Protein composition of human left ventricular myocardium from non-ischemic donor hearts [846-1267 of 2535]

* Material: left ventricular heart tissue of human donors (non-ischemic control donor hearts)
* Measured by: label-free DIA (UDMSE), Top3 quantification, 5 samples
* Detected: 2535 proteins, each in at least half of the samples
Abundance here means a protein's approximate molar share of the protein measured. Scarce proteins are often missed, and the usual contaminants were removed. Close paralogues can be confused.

Ras-related C3 botulinum toxin substrate 1 (RAC1): 0.028%; NADH dehydrogenase [ubiquinone] 1 alpha subcomplex assembly factor 4 (NDUFAF4): 0.028%; Inter-alpha-trypsin inhibitor heavy chain H4 (ITIH4): 0.028%; Serine beta-lactamase-like protein LACTB, mitochondrial (LACTB): 0.028%; RANBP2-like and GRIP domain-containing protein 8 (RGPD8): 0.028%; Myosin regulatory light polypeptide 9 (MYL9): 0.028%; Carbonic anhydrase 1 (CA1): 0.028%; Rho guanine nucleotide exchange factor 5 (ARHGEF5): 0.028%; Protein disulfide-isomerase A6 (PDIA6): 0.028%; Metaxin-2 (MTX2): 0.028%; Ras GTPase-activating-like protein IQGAP1 (IQGAP1): 0.028%; Nebulin-related-anchoring protein (NRAP): 0.028%; Catenin alpha-3 (CTNNA3): 0.028%; cAMP-dependent protein kinase catalytic subunit alpha (PRKACA): 0.028%; Prostaglandin-H2 D-isomerase (PTGDS): 0.027%.
Filamin A-interacting protein 1-like (FILIP1L): 0.027%; Beta-2-glycoprotein 1 (APOH): 0.027%; Terminal uridylyltransferase 7 (TUT7): 0.027%; Alpha-protein kinase 2 (ALPK2): 0.027%; Protein AMBP (AMBP): 0.027%; Rho GDP-dissociation inhibitor 1 (ARHGDIA): 0.027%; Nucleophosmin (NPM1): 0.027%; Protein S100-A6 (S100A6): 0.027%; Transcription elongation factor SPT6 (SUPT6H): 0.027%; Atypical kinase COQ8A, mitochondrial (COQ8A): 0.027%; Rab GDP dissociation inhibitor alpha (GDI1): 0.027%; Annexin A3 (ANXA3): 0.027%; Dedicator of cytokinesis protein 6 (DOCK6): 0.027%; CLIP-associating protein 1 (CLASP1): 0.027%; Synaptopodin-2 (SYNPO2): 0.027%.
Immunoglobulin iota chain (VPREB1): 0.027%; DNA-binding protein SMUBP-2 (IGHMBP2): 0.027%; EH domain-containing protein 4 (EHD4): 0.027%; Muscular LMNA-interacting protein (MLIP): 0.027%; E3 ubiquitin-protein ligase HUWE1 (HUWE1): 0.027%; Protein shisa-6 (SHISA6): 0.027%; Tryptophan--tRNA ligase, cytoplasmic (WARS1): 0.027%; Protein unc-45 homolog B (UNC45B): 0.026%; Centrosomal protein of 89 kDa (CEP89): 0.026%; Cytoplasmic FMR1-interacting protein 2 (CYFIP2): 0.026%; Isovaleryl-CoA dehydrogenase, mitochondrial (IVD): 0.026%; Inactive serine/threonine-protein kinase TEX14 (TEX14): 0.026%; CCR4-NOT transcription complex subunit 1 (CNOT1): 0.026%; Myosin-binding protein C, fast-type (MYBPC2): 0.026%; Protein S100-A9 (S100A9): 0.026%.
Cilia- and flagella- associated protein 210 (CFAP210): 0.026%; WD repeat and FYVE domain-containing protein 3 (WDFY3): 0.026%; Protein Niban 1 (NIBAN1): 0.026%; Histone-lysine N-methyltransferase 2A (KMT2A): 0.026%; POTE ankyrin domain family member I (POTEI): 0.026%; Apolipoprotein A-II (APOA2): 0.026%; Calcium/calmodulin-dependent protein kinase type II subunit beta (CAMK2B): 0.026%; Stalled ribosome sensor GCN1 (GCN1): 0.026%; Macrophage migration inhibitory factor (MIF): 0.026%; Glutathione S-transferase Mu 3 (GSTM3): 0.026%; Neurofilament heavy polypeptide (NEFH): 0.026%; Envoplakin (EVPL): 0.026%; Unconventional myosin-Ic (MYO1C): 0.026%; Pleckstrin homology-like domain family B member 2 (PHLDB2): 0.026%; Nicotinamide phosphoribosyltransferase (NAMPT): 0.026%.
Alpha-1-antitrypsin-related protein (SERPINA2): 0.026%; Cytoplasmic aconitate hydratase (ACO1): 0.025%; Condensin complex subunit 3 (NCAPG): 0.025%; Keratin, type I cytoskeletal 18 (KRT18): 0.025%; Neuronal cell adhesion molecule (NRCAM): 0.025%; Integrin beta-1 (ITGB1): 0.025%; Succinate dehydrogenase [ubiquinone] cytochrome b small subunit, mitochondrial (SDHD): 0.025%; Bridge-like lipid transfer protein family member 1 (BLTP1): 0.025%; Rho GTPase-activating protein 32 (ARHGAP32): 0.025%; CAP-Gly domain-containing linker protein 1 (CLIP1): 0.025%; Phosphatidylinositol 4,5-bisphosphate 3-kinase catalytic subunit beta isoform (PIK3CB): 0.025%; Synaptonemal complex protein 2 (SYCP2): 0.025%; Nidogen-1 (NID1): 0.025%; Telomerase protein component 1 (TEP1): 0.025%; Phospholemman (FXYD1): 0.025%.
Cilia- and flagella-associated protein 46 (CFAP46): 0.025%; Kinesin heavy chain isoform 5A (KIF5A): 0.025%; Nuclear receptor corepressor 1 (NCOR1): 0.025%; Carnitine O-palmitoyltransferase 2, mitochondrial (CPT2): 0.025%; 1-phosphatidylinositol 4,5-bisphosphate phosphodiesterase eta-1 (PLCH1): 0.025%; Palmitoyl-protein thioesterase ABHD10, mitochondrial (ABHD10): 0.025%; Alpha-2-macroglobulin (A2M): 0.025%; Guanylate-binding protein 2 (GBP2): 0.025%; Helicase ARIP4 (RAD54L2): 0.024%; Armadillo-like helical domain containing protein 1 (ARMH1): 0.024%; ADP-ribose glycohydrolase MACROD1 (MACROD1): 0.024%; Chloride intracellular channel protein 1 (CLIC1): 0.024%; Biglycan (BGN): 0.024%; SH3 domain-binding glutamic acid-rich protein (SH3BGR): 0.024%; GTP-binding nuclear protein Ran (RAN): 0.024%.
Protein S100-A11 (S100A11): 0.024%; Catenin alpha-1 (CTNNA1): 0.024%; Diphosphoinositol polyphosphate phosphohydrolase 2 (NUDT4): 0.024%; Elongation factor 1-beta (EEF1B2): 0.024%; Myosin regulatory light chain 2, atrial isoform (MYL7): 0.024%; Coiled-coil alpha-helical rod protein 1 (CCHCR1): 0.024%; DNA-directed RNA polymerase I subunit RPA2 (POLR1B): 0.024%; Myosin light polypeptide 6 (MYL6): 0.024%; Annexin A7 (ANXA7): 0.024%; Proteasome subunit alpha type-4 (PSMA4): 0.024%; Probable D-lactate dehydrogenase, mitochondrial (LDHD): 0.023%; T-complex protein 1 subunit zeta (CCT6A): 0.023%; Small ribosomal subunit protein eS4, X isoform (RPS4X): 0.023%; Myosin-10 (MYH10): 0.023%; Complement factor B (CFB): 0.023%.
Synaptopodin (SYNPO): 0.023%; Histone H2A.V (H2AZ2): 0.023%; Dynactin subunit 2 (DCTN2): 0.023%; Hydroxyacylglutathione hydrolase, mitochondrial (HAGH): 0.023%; Intraflagellar transport protein 172 homolog (IFT172): 0.023%; Zinc finger homeobox protein 2 (ZFHX2): 0.023%; Phosphatidylinositol 3,4,5-trisphosphate-dependent Rac exchanger 1 protein (PREX1): 0.023%; Serine/threonine-protein kinase SMG1 (SMG1): 0.023%; Adiponectin (ADIPOQ): 0.023%; Proteasome subunit alpha type-2 (PSMA2): 0.023%; Adenylosuccinate synthetase isozyme 1 (ADSS1): 0.023%; Amine oxidase [flavin-containing] A (MAOA): 0.023%; T-complex protein 1 subunit eta (CCT7): 0.023%; Adenylyl cyclase-associated protein 1 (CAP1): 0.023%; Msx2-interacting protein (SPEN): 0.023%.
Protein SFI1 homolog (SFI1): 0.023%; Neurexin-3 (NRXN3): 0.023%; Regulator of microtubule dynamics protein 1 (RMDN1): 0.023%; Rho-associated protein kinase 1 (ROCK1): 0.023%; Tight junction protein 1 (TJP1): 0.023%; Fibrillin-2 (FBN2): 0.023%; Small ribosomal subunit protein uS2 (RPSA): 0.022%; Protein mono-ADP-ribosyltransferase PARP14 (PARP14): 0.022%; Ras GTPase-activating-like protein IQGAP2 (IQGAP2): 0.022%; Carnitine O-acetyltransferase (CRAT): 0.022%; Zinc finger ZZ-type and EF-hand domain-containing protein 1 (ZZEF1): 0.022%; Basal cell adhesion molecule (BCAM): 0.022%; C4b-binding protein alpha chain (C4BPA): 0.022%; Dynein regulatory complex protein 11 (IQCA1): 0.022%; Astrotactin-2 (ASTN2): 0.022%.
Nuclear GTPase SLIP-GC (NUGGC): 0.022%; Small ribosomal subunit protein mS31 (MRPS31): 0.022%; Glycogen debranching enzyme (AGL): 0.022%; Large ribosomal subunit protein P2 (RPLP2): 0.022%; Hsc70-interacting protein (ST13): 0.022%; Tripeptidyl-peptidase 1 (TPP1): 0.022%; Ubiquitin-conjugating enzyme E2 L3 (UBE2L3): 0.022%; Tetratricopeptide repeat protein 21A (TTC21A): 0.022%; Unconventional myosin-Ib (MYO1B): 0.022%; Usherin (USH2A): 0.022%; Kinesin-like protein KIF23 (KIF23): 0.022%; Trinucleotide repeat-containing gene 6A protein (TNRC6A): 0.022%; Calumenin (CALU): 0.022%; Lamin-B2 (LMNB2): 0.022%; DENN domain-containing protein 2B (DENND2B): 0.021%.
Tubulin beta-6 chain (TUBB6): 0.021%; ADP/ATP translocase 2 (SLC25A5): 0.021%; NADH-ubiquinone oxidoreductase chain 4 (MT-ND4): 0.021%; 14-3-3 protein eta (YWHAH): 0.021%; CUB and sushi domain-containing protein 1 (CSMD1): 0.021%; Stomatin-like protein 2, mitochondrial (STOML2): 0.021%; Guanine nucleotide-binding protein G(i) subunit alpha-2 (GNAI2): 0.021%; Bifunctional 3'-5' exonuclease/ATP-dependent helicase WRN (WRN): 0.021%; ATP-binding cassette sub-family C member 12 (ABCC12): 0.021%; Voltage-dependent P/Q-type calcium channel subunit alpha-1A (CACNA1A): 0.021%; Large ribosomal subunit protein eL22 (RPL22): 0.021%; Histone-lysine N-methyltransferase 2B (KMT2B): 0.021%; Thyroglobulin (TG): 0.021%; Heterogeneous nuclear ribonucleoproteins C1/C2 (HNRNPC): 0.021%; Dynein axonemal heavy chain 6 (DNAH6): 0.021%.
Centlein (CNTLN): 0.021%; Mitochondrial carrier homolog 2 (MTCH2): 0.021%; Polyamine-modulated factor 1-binding protein 1 (PMFBP1): 0.021%; Transient receptor potential cation channel subfamily M member 7 (TRPM7): 0.021%; Structural maintenance of chromosomes flexible hinge domain-containing protein 1 (SMCHD1): 0.021%; DNA-directed RNA polymerase I subunit RPA1 (POLR1A): 0.02%; High mobility group protein B2 (HMGB2): 0.02%; Oxaloacetate tautomerase FAHD2A, mitochondrial (FAHD2A): 0.02%; Isoleucine--tRNA ligase, mitochondrial (IARS2): 0.02%; Protein Daple (CCDC88C): 0.02%; Tax1-binding protein 3 (TAX1BP3): 0.02%; Cilia- and flagella-associated protein 251 (CFAP251): 0.02%; DNA helicase MCM8 (MCM8): 0.02%; Hydrocephalus-inducing protein homolog (HYDIN): 0.02%; Cytochrome b5 type B (CYB5B): 0.02%.
Succinate-semialdehyde dehydrogenase, mitochondrial (ALDH5A1): 0.02%; Cytochrome c oxidase subunit 7A2-like, mitochondrial (COX7A2L): 0.02%; Neural cell adhesion molecule 1 (NCAM1): 0.02%; Interleukin-6 receptor subunit beta (IL6ST): 0.02%; NAD(P)H-hydrate epimerase (NAXE): 0.02%; [F-actin]-monooxygenase MICAL3 (MICAL3): 0.02%; Nuclear transport factor 2 (NUTF2): 0.02%; Hemicentin-2 (HMCN2): 0.02%; Unconventional myosin-IXb (MYO9B): 0.02%; Small ribosomal subunit protein uS7 (RPS5): 0.02%; Transforming growth factor-beta-induced protein ig-h3 (TGFBI): 0.02%; Obg-like ATPase 1 (OLA1): 0.02%; Pyridoxal kinase (PDXK): 0.02%; Cytochrome c oxidase copper chaperone (COX17): 0.02%; Large ribosomal subunit protein uL11 (RPL12): 0.02%.
Kinesin-like protein KIF13B (KIF13B): 0.02%; Delta-sarcoglycan (SGCD): 0.02%; Glutathione S-transferase Mu 2 (GSTM2): 0.02%; Coagulation factor XIII A chain (F13A1): 0.02%; PDZ domain-containing protein 2 (PDZD2): 0.02%; Dystrobrevin alpha (DTNA): 0.02%; Protein phosphatase 1 regulatory subunit 3A (PPP1R3A): 0.019%; Collagen alpha-1(XV) chain (COL15A1): 0.019%; ATP-binding cassette sub-family F member 1 (ABCF1): 0.019%; 1,4-alpha-glucan-branching enzyme (GBE1): 0.019%; Double-stranded RNA-specific adenosine deaminase (ADAR): 0.019%; 1-phosphatidylinositol 4,5-bisphosphate phosphodiesterase beta-1 (PLCB1): 0.019%; Zinc finger protein 318 (ZNF318): 0.019%; Coiled-coil domain-containing protein 171 (CCDC171): 0.019%; Semaphorin-3D (SEMA3D): 0.019%, seen in 4 of 5.
Iron-sulfur cluster transfer protein NUBPL (NUBPL): 0.019%; Tubulin alpha-1C chain (TUBA1C): 0.019%, seen in 4 of 5; GATOR1 complex protein DEPDC5 (DEPDC5): 0.019%; Calcium-dependent secretion activator 1 (CADPS): 0.019%; Putative histone H2B type 2-D (H2BC19P): 0.019%; Omega-amidase NIT2 (NIT2): 0.019%; Mitochondrial import inner membrane translocase subunit Tim13 (TIMM13): 0.019%; Palladin (PALLD): 0.019%; TRIO and F-actin-binding protein (TRIOBP): 0.019%; Cytosol aminopeptidase (LAP3): 0.019%; Puromycin-sensitive aminopeptidase (NPEPPS): 0.019%; Eukaryotic translation initiation factor 4 gamma 2 (EIF4G2): 0.019%; Small ribosomal subunit protein eS17 (RPS17): 0.019%; Prolargin (PRELP): 0.019%; Large ribosomal subunit protein uL6 (RPL9): 0.019%.
6-phosphogluconate dehydrogenase, decarboxylating (PGD): 0.019%; Protocadherin Fat 4 (FAT4): 0.019%; Sodium/potassium-transporting ATPase subunit alpha-2 (ATP1A2): 0.019%; Mitochondrial carnitine/acylcarnitine carrier protein (SLC25A20): 0.019%; Poly(rC)-binding protein 2 (PCBP2): 0.019%; Neurobeachin-like protein 1 (NBEAL1): 0.019%; Golgin subfamily A member 3 (GOLGA3): 0.019%; Xaa-Pro aminopeptidase 1 (XPNPEP1): 0.019%; Pterin-4-alpha-carbinolamine dehydratase (PCBD1): 0.019%; Sodium channel protein type 11 subunit alpha (SCN11A): 0.019%; Microtubule-associated protein 1A (MAP1A): 0.019%; Malonyl-CoA decarboxylase, mitochondrial (MLYCD): 0.019%; Ras-related protein R-Ras (RRAS): 0.019%; Outer mitochondrial transmembrane helix translocase (ATAD1): 0.019%; E3 ubiquitin-protein ligase MYCBP2 (MYCBP2): 0.019%.
Ankyrin repeat domain-containing protein 35 (ANKRD35): 0.019%; DnaJ homolog subfamily A member 2 (DNAJA2): 0.019%; 2-5A-dependent ribonuclease (RNASEL): 0.018%; Protein unc-13 homolog C (UNC13C): 0.018%; Heat shock 70 kDa protein 4 (HSPA4): 0.018%; Heterogeneous nuclear ribonucleoprotein A3 (HNRNPA3): 0.018%; NAD-dependent protein deacylase sirtuin-5, mitochondrial (SIRT5): 0.018%; Microtubule-associated serine/threonine-protein kinase 4 (MAST4): 0.018%; Cytochrome b5 (CYB5A): 0.018%; Kinesin-like protein KIF27 (KIF27): 0.018%; G2/mitotic-specific cyclin-B3 (CCNB3): 0.018%; Neurofilament light polypeptide (NEFL): 0.018%; V(D)J recombination-activating protein 1 (RAG1): 0.018%; Immunoglobulin heavy constant gamma 2 (IGHG2): 0.018%; Interferon-induced very large GTPase 1 (GVINP1): 0.018%.
Proteasome subunit alpha type-1 (PSMA1): 0.018%; ATPase family AAA domain-containing protein 5 (ATAD5): 0.018%; Bifunctional purine biosynthesis protein ATIC (ATIC): 0.018%; Ras-related protein Rap-1b (RAP1B): 0.018%; Rotatin (RTTN): 0.018%; Mimecan (OGN): 0.018%; Heat shock protein 105 kDa (HSPH1): 0.018%; Talin-2 (TLN2): 0.018%; Integrator complex subunit 1 (INTS1): 0.018%; Mitochondrial pyruvate carrier 2 (MPC2): 0.018%; Immunoglobulin superfamily member 22 (IGSF22): 0.018%; Dynein light chain roadblock-type 1 (DYNLRB1): 0.018%; Laminin subunit alpha-5 (LAMA5): 0.018%; Hexokinase HKDC1 (HKDC1): 0.018%; Small ribosomal subunit protein uS3 (RPS3): 0.018%.
Sodium/calcium exchanger 1 (SLC8A1): 0.018%; Unconventional myosin-XVIIIa (MYO18A): 0.018%; Plasma protease C1 inhibitor (SERPING1): 0.018%; DNA replication licensing factor MCM7 (MCM7): 0.018%; T-complex protein 1 subunit alpha (TCP1): 0.018%; Neutrophil defensin 3 (DEFA3): 0.018%; TATA element modulatory factor (TMF1): 0.018%; Transketolase (TKT): 0.018%; Catalase (CAT): 0.018%; BTB/POZ domain-containing protein 8 (BTBD8): 0.018%; Ubiquinone biosynthesis O-methyltransferase, mitochondrial (COQ3): 0.017%; Ras-related protein Rab-1A (RAB1A): 0.017%; Tubulin beta-8 chain (TUBB8): 0.017%; Zinc finger FYVE domain-containing protein 26 (ZFYVE26): 0.017%; Dedicator of cytokinesis protein 8 (DOCK8): 0.017%.
Proliferation marker protein Ki-67 (MKI67): 0.017%; T-complex protein 1 subunit delta (CCT4): 0.017%; Unconventional myosin-IXa (MYO9A): 0.017%; Large ribosomal subunit protein eL14 (RPL14): 0.017%; Microtubule-associated tumor suppressor 1 (MTUS1): 0.017%; Protein NipSnap homolog 3B (NIPSNAP3B): 0.017%; Alpha-centractin (ACTR1A): 0.017%; Lysine-specific demethylase 5B (KDM5B): 0.017%; Prenylcysteine oxidase 1 (PCYOX1): 0.017%; Proteasome subunit alpha type-6 (PSMA6): 0.017%; Hsp90 co-chaperone Cdc37 (CDC37): 0.017%; Neuron navigator 2 (NAV2): 0.017%; Importin subunit beta-1 (KPNB1): 0.017%; Palmdelphin (PALMD): 0.017%; T-complex protein 1 subunit theta (CCT8): 0.017%.
Plexin-A2 (PLXNA2): 0.017%; Colorectal mutant cancer protein (MCC): 0.017%; Nucleosome assembly protein 1-like 4 (NAP1L4): 0.017%; Arf-GAP with SH3 domain, ANK repeat and PH domain-containing protein 2 (ASAP2): 0.017%; Adhesion G-protein coupled receptor G4 (ADGRG4): 0.017%; Receptor-type tyrosine-protein phosphatase beta (PTPRB): 0.017%; T-complex protein 1 subunit gamma (CCT3): 0.017%; Dolichyl-diphosphooligosaccharide--protein glycosyltransferase subunit 1 (RPN1): 0.017%; Kinesin-like protein KIF21B (KIF21B): 0.017%; Glutaryl-CoA dehydrogenase, mitochondrial (GCDH): 0.017%; Small ribosomal subunit protein uS11 (RPS14): 0.017%; Nucleosome assembly protein 1-like 1 (NAP1L1): 0.017%; Alpha-protein kinase 1 (ALPK1): 0.017%; Tubulin beta-4A chain (TUBB4A): 0.017%; Galectin-3 (LGALS3): 0.016%.
Kinesin-like protein KIF26B (KIF26B): 0.016%; Protein S100-A4 (S100A4): 0.016%; 26S proteasome regulatory subunit 8 (PSMC5): 0.016%; Glutathione peroxidase 3 (GPX3): 0.016%; Proteasome subunit alpha type-5 (PSMA5): 0.016%; Cilia- and flagella-associated protein 74 (CFAP74): 0.016%; Tropomyosin alpha-4 chain (TPM4): 0.016%; Ras-specific guanine nucleotide-releasing factor 2 (RASGRF2): 0.016%; Reticulon-4 (RTN4): 0.016%; Echinoderm microtubule-associated protein-like 6 (EML6): 0.016%; Eukaryotic initiation factor 4A-II (EIF4A2): 0.016%; 3-hydroxyisobutyryl-CoA hydrolase, mitochondrial (HIBCH): 0.016%; Ankyrin repeat domain-containing protein 26 (ANKRD26): 0.016%; Retinitis pigmentosa 1-like 1 protein (RP1L1): 0.016%; NAD-dependent malic enzyme, mitochondrial (ME2): 0.016%.
Programmed cell death protein 5 (PDCD5): 0.016%; Vesicle-associated membrane protein-associated protein B/C (VAPB): 0.016%; Copine-3 (CPNE3): 0.016%; Nexilin (NEXN): 0.016%; Scaffold protein ILK (ILK): 0.016%; Myosin phosphatase Rho-interacting protein (MPRIP): 0.016%; Coiled-coil domain-containing protein 175 (CCDC175): 0.016%; 3-mercaptopyruvate sulfurtransferase (MPST): 0.016%; Microtubule-associated protein 10 (MAP10): 0.016%; Guanine deaminase (GDA): 0.016%; Catechol O-methyltransferase (COMT): 0.016%; Transcription initiation factor TFIID subunit 1 (TAF1): 0.016%; DNA (cytosine-5)-methyltransferase 1 (DNMT1): 0.016%; Rho GTPase-activating protein 1 (ARHGAP1): 0.016%; Dermatopontin (DPT): 0.016%.
Protein scribble homolog (SCRIB): 0.016%; Protein PRR14L (PRR14L): 0.016%; Nuclear mitotic apparatus protein 1 (NUMA1): 0.016%; Transaldolase (TALDO1): 0.016%; Surfeit locus protein 4 (SURF4): 0.016%; Tensin-1 (TNS1): 0.016%; Retinol dehydrogenase 13 (RDH13): 0.016%; Neurofibromin (NF1): 0.016%; Protocadherin Fat 3 (FAT3): 0.016%; AT-rich interactive domain-containing protein 4B (ARID4B): 0.015%; Inositol 1,4,5-trisphosphate-gated calcium channel ITPR2 (ITPR2): 0.015%; 2-oxoisovalerate dehydrogenase subunit alpha, mitochondrial (BCKDHA): 0.015%; Proteasome subunit beta type-4 (PSMB4): 0.015%; X-ray repair cross-complementing protein 6 (XRCC6): 0.015%; Eukaryotic initiation factor 4A-I (EIF4A1): 0.015%.
Caveolin-2 (CAV2): 0.015%; Phosphatidate cytidylyltransferase 2 (CDS2): 0.015%; Proteasome activator complex subunit 2 (PSME2): 0.015%; Myosin-7B (MYH7B): 0.015%; S-methyl-5'-thioadenosine phosphorylase (MTAP): 0.015%; GrpE protein homolog 1, mitochondrial (GRPEL1): 0.015%; Cingulin (CGN): 0.015%; Calpain small subunit 1 (CAPNS1): 0.015%; CWF19-like protein 2 (CWF19L2): 0.015%; Barrier-to-autointegration factor (BANF1): 0.015%; Mth938 domain-containing protein (AAMDC): 0.015%; Tumor protein D54 (TPD52L2): 0.015%; Dual oxidase 1 (DUOX1): 0.015%; Transcription factor A, mitochondrial (TFAM): 0.015%; Small COPII coat GTPase SAR1A (SAR1A): 0.015%.
Aldehyde dehydrogenase 1A1 (ALDH1A1): 0.015%; Centrosomal protein of 192 kDa (CEP192): 0.015%; Small ribosomal subunit protein eS12 (RPS12): 0.015%; Protein ERGIC-53 (LMAN1): 0.015%; Large ribosomal subunit protein eL19 (RPL19): 0.015%; Oxaloacetate tautomerase FAHD1, mitochondrial (FAHD1): 0.015%; Protein NDRG4 (NDRG4): 0.015%; Golgin subfamily A member 8C (GOLGA8CP): 0.015%; Nipped-B-like protein (NIPBL): 0.015%; Heat shock protein 75 kDa, mitochondrial (TRAP1): 0.015%; Protein unc-79 homolog (UNC79): 0.015%; Kininogen-1 (KNG1): 0.015%; Guanine nucleotide-binding protein G(I)/G(S)/G(T) subunit beta-2 (GNB2): 0.015%; Citron Rho-interacting kinase (CIT): 0.015%; Mitochondrial import inner membrane translocase subunit TIM44 (TIMM44): 0.015%.
Prostaglandin reductase 2 (PTGR2): 0.015%; Tenascin (TNC): 0.015%; Thrombospondin-4 (THBS4): 0.015%; Rho GDP-dissociation inhibitor 2 (ARHGDIB): 0.015%; UDP-glucose:glycoprotein glucosyltransferase 1 (UGGT1): 0.015%; 26S proteasome regulatory subunit 6B (PSMC4): 0.015%; Vesicle-associated membrane protein-associated protein A (VAPA): 0.015%; Teneurin-4 (TENM4): 0.015%; Endogenous retrovirus group K member 9 Pol protein (ERVK-9): 0.015%; Dystroglycan 1 (DAG1): 0.015%; Ankyrin repeat domain-containing protein 24 (ANKRD24): 0.015%; Inositol 1,4,5-trisphosphate-gated calcium channel ITPR3 (ITPR3): 0.015%; Myosin-3 (MYH3): 0.015%; Cathepsin Z (CTSZ): 0.015%; Protein PRRC2C (PRRC2C): 0.015%.
ATP-binding cassette sub-family A member 10 (ABCA10): 0.015%; Chromodomain-helicase-DNA-binding protein 4 (CHD4): 0.015%; HEAT repeat-containing protein 5A (HEATR5A): 0.015%; Putative hydrolase DDAH2 (DDAH2): 0.015%; Transforming protein RhoA (RHOA): 0.015%; Transmembrane 9 superfamily member 2 (TM9SF2): 0.015%; Serine-protein kinase ATM (ATM): 0.015%; Peroxiredoxin-like 2A (PRXL2A): 0.015%; Core histone macro-H2A.1 (MACROH2A1): 0.015%; Elongation factor 1-gamma (EEF1G): 0.015%; Protein-cysteine N-palmitoyltransferase HHAT-like protein (HHATL): 0.014%; RNA-binding protein 27 (RBM27): 0.014%; Sepiapterin reductase (SPR): 0.014%; Neuron navigator 1 (NAV1): 0.014%; UMP-CMP kinase (CMPK1): 0.014%.
Ras suppressor protein 1 (RSU1): 0.014%; Ras-related protein Rab-10 (RAB10): 0.014%.